Drosophila melanogaster neat – LD38576p [Q7K4I4]

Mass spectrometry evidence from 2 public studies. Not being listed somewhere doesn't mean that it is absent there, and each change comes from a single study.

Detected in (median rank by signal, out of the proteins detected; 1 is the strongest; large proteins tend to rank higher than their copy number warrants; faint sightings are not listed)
- larva  no. 2400 of 5000 (1 study)
- prepupa  no. 4100 of 6900 (1 study)

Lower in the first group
- P. entomophila infection (16 h) vs uninfected [dissected guts of adult male Drosophila melanogaster]: 2.3x (n=5)
- P. entomophila infection (16 h) vs uninfected [dissected guts of adult female Drosophila melanogaster]: 2.4x (n=5)